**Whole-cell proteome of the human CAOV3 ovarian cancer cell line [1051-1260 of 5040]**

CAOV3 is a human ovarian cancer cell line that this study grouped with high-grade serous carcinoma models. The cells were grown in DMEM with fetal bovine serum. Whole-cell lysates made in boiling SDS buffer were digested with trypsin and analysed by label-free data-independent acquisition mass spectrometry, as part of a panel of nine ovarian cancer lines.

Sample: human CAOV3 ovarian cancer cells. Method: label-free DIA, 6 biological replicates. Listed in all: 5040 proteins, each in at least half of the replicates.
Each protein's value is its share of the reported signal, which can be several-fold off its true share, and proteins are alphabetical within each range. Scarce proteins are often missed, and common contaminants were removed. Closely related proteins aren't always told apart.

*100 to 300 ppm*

| gene name | name |
| --- | --- |
| ACAD9 | Complex I assembly factor ACAD9, mitochondrial |
| ACAT1 | Acetyl-CoA acetyltransferase, mitochondrial |
| ACP2 | Lysosomal acid phosphatase |
| ADH5 | Alcohol dehydrogenase class-3 |
| ADISSP | Adipose-secreted signaling protein |
| ADSS2 | Adenylosuccinate synthetase isozyme 2 |
| AHNAK2 | Protein AHNAK2 |
| AIMP1 | Aminoacyl tRNA synthase complex-interacting multifunctional protein 1 |
| AIP | AH receptor-interacting protein |
| ALYREF | THO complex subunit 4 |
| ANXA4 | Annexin A4 |
| AP2A1 | AP-2 complex subunit alpha-1 |
| AP2M1 | AP-2 complex subunit mu |
| APEH | Acylamino-acid-releasing enzyme |
| ARF6 | ADP-ribosylation factor 6 |
| ARFGAP2 | ADP-ribosylation factor GTPase-activating protein 2 |
| ARHGEF1 | Rho guanine nucleotide exchange factor 1 |
| ARL6IP1 | ADP-ribosylation factor-like protein 6-interacting protein 1 |
| ASPSCR1 | Tether containing UBX domain for GLUT4 |
| ATP5MK | ATP synthase F(0) complex subunit k, mitochondrial |
| ATP6V1B1/ATP6V1B2 | V-type proton ATPase subunit B, kidney isoform |
| ATXN2L | Ataxin-2-like protein |
| B2M | Beta-2-microglobulin |
| BAIAP2 | BAR/IMD domain-containing adapter protein 2 |
| BCL2L13 | Bcl-2-like protein 13 |
| BID | BH3-interacting domain death agonist |
| BUB3 | Mitotic checkpoint protein BUB3 |
| C1QBP | Complement component 1 Q subcomponent-binding protein, mitochondrial |
| CARS1 | Cysteine--tRNA ligase, cytoplasmic |
| CBS | Cystathionine beta-synthase |
| CBX1 | Chromobox protein homolog 1 |
| CBX5 | Chromobox protein homolog 5 |
| CCAR2 | Cell cycle and apoptosis regulator protein 2 |
| CDC5L | Cell division cycle 5-like protein |
| CHCHD3 | MICOS complex subunit MIC19 |
| CHMP7 | Charged multivesicular body protein 7 |
| CISD2 | CDGSH iron-sulfur domain-containing protein 2 |
| CKAP5 | Cytoskeleton-associated protein 5 |
| CNDP2 | Cytosolic non-specific dipeptidase |
| COX5A | Cytochrome c oxidase subunit 5A, mitochondrial |
| CSDE1 | Cold shock domain-containing protein E1 |
| CSNK2A2 | Casein kinase II subunit alpha' |
| CSNK2B | Casein kinase II subunit beta |
| CTH | Cystathionine gamma-lyase |
| CTNNB1 | Catenin beta-1 |
| CYB5B | Cytochrome b5 type B |
| CYP51A1 | Lanosterol 14-alpha demethylase |
| CZIB | CXXC motif containing zinc binding protein |
| DERL1 | Derlin-1 |
| DNAJB1 | DnaJ homolog subfamily B member 1 |
| DNAJB11 | DnaJ homolog subfamily B member 11 |
| DNAJC19 | Mitochondrial import inner membrane translocase subunit TIM14 |
| DYNLL1/DYNLL2 | Dynein light chain 1, cytoplasmic |
| EFTUD2 | 116 kDa U5 small nuclear ribonucleoprotein component |
| EIF3D | Eukaryotic translation initiation factor 3 subunit D |
| EIF3I | Eukaryotic translation initiation factor 3 subunit I |
| EIF3L | Eukaryotic translation initiation factor 3 subunit L |
| EIF4E | Eukaryotic translation initiation factor 4E |
| EIF6 | Eukaryotic translation initiation factor 6 |
| ELOVL5 | Very long chain fatty acid elongase 5 |
| EMC3 | ER membrane protein complex subunit 3 |
| ERG28 | Ergosterol biosynthetic protein 28 homolog |
| ERO1A | ERO1-like protein alpha |
| FAM3C | Protein FAM3C |
| FDXR | NADPH:adrenodoxin oxidoreductase, mitochondrial |
| FHL1 | Four and a half LIM domains protein 1 |
| GALNT2 | Polypeptide N-acetylgalactosaminyltransferase 2 |
| GBA1 | Lysosomal acid glucosylceramidase |
| GBE1 | 1,4-alpha-glucan-branching enzyme |
| GGH | Gamma-glutamyl hydrolase |
| GNAI2 | Guanine nucleotide-binding protein G(i) subunit alpha-2 |
| GNL1 | Guanine nucleotide-binding protein-like 1 |
| GNL3 | Guanine nucleotide-binding protein-like 3 |
| GPD2 | Glycerol-3-phosphate dehydrogenase, mitochondrial |
| GPS1 | COP9 signalosome complex subunit 1 |
| H1-0 | Histone H1.0 |
| HCFC1 | Host cell factor 1 |
| HDAC1 | Histone deacetylase 1 |
| HEXB | Beta-hexosaminidase subunit beta |
| HGS | Hepatocyte growth factor-regulated tyrosine kinase substrate |
| HMGB2 | High mobility group protein B2 |
| HMGCS1 | Hydroxymethylglutaryl-CoA synthase, cytoplasmic |
| HSD17B11 | Estradiol 17-beta-dehydrogenase 11 |
| HSDL2 | Hydroxysteroid dehydrogenase-like protein 2 |
| HSPA2 | Heat shock-related 70 kDa protein 2 |
| IQGAP2 | Ras GTPase-activating-like protein IQGAP2 |
| ISG15 | Ubiquitin-like protein ISG15 |
| ITPR1 | Inositol 1,4,5-trisphosphate-gated calcium channel ITPR1 |
| IVD | Isovaleryl-CoA dehydrogenase, mitochondrial |
| JPT2 | Jupiter microtubule associated homolog 2 |
| LACTB2 | Endoribonuclease LACTB2 |
| LAMA3 | Laminin subunit alpha-3 |
| LETM1 | Mitochondrial proton/calcium exchanger protein |
| LIN7C | Protein lin-7 homolog C |
| LMNB2 | Lamin-B2 |
| LRRC47 | Leucine-rich repeat-containing protein 47 |
| LSS | Lanosterol synthase |
| LYPLA1 | Acyl-protein thioesterase 1 |
| MARCKS | Myristoylated alanine-rich C-kinase substrate |
| MAVS | Mitochondrial antiviral-signaling protein |
| MCMBP | Mini-chromosome maintenance complex-binding protein |
| MSH2 | DNA mismatch repair protein Msh2 |
| MSH6 | DNA mismatch repair protein Msh6 |
| MTDH | Protein LYRIC |
| MYO1D | Unconventional myosin-Id |
| NCK1 | SH2/SH3 adapter protein NCK1 |
| NCKAP1 | Nck-associated protein 1 |
| NDUFS1 | NADH-ubiquinone oxidoreductase 75 kDa subunit, mitochondrial |
| NDUFV1 | NADH dehydrogenase [ubiquinone] flavoprotein 1, mitochondrial |
| NHP2 | H/ACA ribonucleoprotein complex subunit 2 |
| NIPSNAP2 | Protein NipSnap homolog 2 |
| NIT2 | Omega-amidase NIT2 |
| NOP56 | Nucleolar protein 56 |
| NOP58 | Nucleolar protein 58 |
| NT5C2 | Cytosolic purine 5'-nucleotidase |
| NUP155 | Nuclear pore complex protein Nup155 |
| NUP210 | Nuclear pore membrane glycoprotein 210 |
| NUP93 | Nuclear pore complex protein Nup93 |
| OPA1 | Dynamin-like GTPase OPA1, mitochondrial |
| OSBP | Oxysterol-binding protein 1 |
| PACSIN2 | Protein kinase C and casein kinase substrate in neurons protein 2 |
| PBDC1 | Protein PBDC1 |
| PCYOX1 | Prenylcysteine oxidase 1 |
| PCYT2 | Ethanolamine-phosphate cytidylyltransferase |
| PDAP1 | 28 kDa heat- and acid-stable phosphoprotein |
| PDCD10 | Programmed cell death protein 10 |
| PDCD6IP | Programmed cell death 6-interacting protein |
| PDXK | Pyridoxal kinase |
| PGAM5 | Serine/threonine-protein phosphatase PGAM5, mitochondrial |
| PLIN3 | Perilipin-3 |
| PNPO | Pyridoxine-5'-phosphate oxidase |
| PPCS | Phosphopantothenate--cysteine ligase |
| PPIH | Peptidyl-prolyl cis-trans isomerase H |
| PPP4C | Serine/threonine-protein phosphatase 4 catalytic subunit |
| PRDX4 | Peroxiredoxin-4 |
| PRKAA1 | 5'-AMP-activated protein kinase catalytic subunit alpha-1 |
| PRMT5 | Protein arginine N-methyltransferase 5 |
| PRPF8 | Pre-mRNA-processing-splicing factor 8 |
| PSMD11 | 26S proteasome non-ATPase regulatory subunit 11 |
| PSMD7 | 26S proteasome non-ATPase regulatory subunit 7 |
| PSMD9 | 26S proteasome non-ATPase regulatory subunit 9 |
| PTBP2 | Polypyrimidine tract-binding protein 2 |
| PTPN1 | Tyrosine-protein phosphatase non-receptor type 1 |
| PTPN23 | Tyrosine-protein phosphatase non-receptor type 23 |
| PURA | Transcriptional activator protein Pur-alpha |
| PYCR1 | Pyrroline-5-carboxylate reductase 1, mitochondrial |
| QDPR | Dihydropteridine reductase |
| QPRT | Nicotinate-nucleotide pyrophosphorylase [carboxylating] |
| QSOX1 | Sulfhydryl oxidase 1 |
| RAB11B | Ras-related protein Rab-11B |
| RAB4A | Ras-related protein Rab-4A |
| RAB5C | Ras-related protein Rab-5C |
| RANGAP1 | Ran GTPase-activating protein 1 |
| RAP2A/RAP2B/RAP2C | Ras-related protein Rap-2a |
| RFC4 | Replication factor C subunit 4 |
| RFC5 | Replication factor C subunit 5 |
| RNF149 | E3 ubiquitin-protein ligase RNF149 |
| ROCK2 | Rho-associated protein kinase 2 |
| RPA1 | Replication protein A 70 kDa DNA-binding subunit |
| RPL37A | Large ribosomal subunit protein eL43 |
| RPS29 | Small ribosomal subunit protein uS14 |
| RTRAF | RNA transcription, translation and transport factor protein |
| SARS2 | Serine--tRNA ligase, mitochondrial |
| SCYL1 | N-terminal kinase-like protein |
| SDC2 | Syndecan-2 |
| SEC16A | Protein transport protein Sec16A |
| SEPTIN3 | Neuronal-specific septin-3 |
| SEPTIN8 | Septin-8 |
| SERPINB1 | Leukocyte elastase inhibitor |
| SH3BGRL | Adapter SH3BGRL |
| SH3BGRL3 | SH3 domain-binding glutamic acid-rich-like protein 3 |
| SLC25A24 | Mitochondrial adenyl nucleotide antiporter SLC25A24 |
| SLC7A1 | High affinity cationic amino acid transporter 1 |
| SNAP29 | Synaptosomal-associated protein 29 |
| SNRPF | Small nuclear ribonucleoprotein F |
| SNX1 | Sorting nexin-1 |
| SNX12 | Sorting nexin-12 |
| SRP14 | Signal recognition particle 14 kDa protein |
| SRP68 | Signal recognition particle subunit SRP68 |
| SRRT | Serrate RNA effector molecule homolog |
| SRSF11 | Serine/arginine-rich splicing factor 11 |
| SSR4 | Translocon-associated protein subunit delta |
| STK25/STK26 | Serine/threonine-protein kinase 25 |
| STXBP3 | Syntaxin-binding protein 3 |
| SUCLA2 | Succinate--CoA ligase [ADP-forming] subunit beta, mitochondrial |
| TAOK3 | Serine/threonine-protein kinase TAO3 |
| TAX1BP3 | Tax1-binding protein 3 |
| TBC1D15 | TBC1 domain family member 15 |
| TIMP3 | Metalloproteinase inhibitor 3 |
| TMED9 | Transmembrane emp24 domain-containing protein 9 |
| TMEM43 | Transmembrane protein 43 |
| TMEM97 | Sigma intracellular receptor 2 |
| TMX1 | Thioredoxin-related transmembrane protein 1 |
| TMX2 | Thioredoxin-related transmembrane protein 2 |
| TPD52 | Tumor protein D52 |
| TPMT | Thiopurine S-methyltransferase |
| TPR | Nucleoprotein TPR |
| TRAPPC3 | Trafficking protein particle complex subunit 3 |
| TRIP6 | Thyroid receptor-interacting protein 6 |
| TRMT112 | Multifunctional methyltransferase subunit TRM112-like protein |
| TXNL1 | Thioredoxin-like protein 1 |
| TXNRD2 | Thioredoxin reductase 2, mitochondrial |
| UBE2I | SUMO-conjugating enzyme UBC9 |
| UMPS | Uridine 5'-monophosphate synthase |
| UPP1 | Uridine phosphorylase 1 |
| VPS13C | Intermembrane lipid transfer protein VPS13C |
| WDR77 | Methylosome protein WDR77 |
| YAP1 | Transcriptional coactivator YAP1 |
| YBX3 | Y-box-binding protein 3 |
| YIPF4 | Protein YIPF4 |